Gasterosteus aculeatus G3Q4X5 (Complement component c3a, duplicate 5)

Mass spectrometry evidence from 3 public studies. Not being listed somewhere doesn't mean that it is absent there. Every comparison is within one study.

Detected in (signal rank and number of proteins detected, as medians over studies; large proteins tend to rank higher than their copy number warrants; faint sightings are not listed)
body cavity fluid [#8 of 150 (1 study)]
body cavity fluid (Gasterosteus aculeatus with Schistocephalus solidus) [#9 of 180 (1 study)]
gill [#110 of 1200 (1 study)]
liver [#130 of 710 (1 study)]